Title: Fzd1 (Frizzled-1) in Rattus norvegicus

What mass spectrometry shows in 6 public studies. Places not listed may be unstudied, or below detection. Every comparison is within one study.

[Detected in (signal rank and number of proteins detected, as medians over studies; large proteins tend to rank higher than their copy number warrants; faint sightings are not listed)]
cardiomyocyte-neuron co-culture: #1600 of 2500 (1 study)
bone marrow mesenchymal stromal cells: #2800 of 7300 (1 study)
atrial cardiomyocytes: #2700 of 4400 (1 study)
glomerulus: #3600 of 6200 (1 study)
kidney tubules: #4100 of 5900 (1 study)

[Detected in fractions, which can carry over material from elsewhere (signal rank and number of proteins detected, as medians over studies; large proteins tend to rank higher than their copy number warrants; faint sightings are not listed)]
L6 myoblasts, membranes: #1700 of 6200 (1 study)

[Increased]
NHE6 knockout vs wild type [hippocampus of 8.5-month-old male rats]: 1.6x (n=7)

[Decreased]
1 day of differentiation vs undifferentiated myoblasts [membrane-enriched fraction of rat L6 myoblast cell line differentiated into myotubes]: 1.6x (n=3)
3 days of differentiation vs undifferentiated myoblasts [membrane-enriched fraction of rat L6 myoblast cell line differentiated into myotubes]: 2.7x (n=3)
7-day myotubes vs undifferentiated myoblasts [membrane-enriched fraction of rat L6 myoblast cell line differentiated into myotubes]: 3.7x (n=3)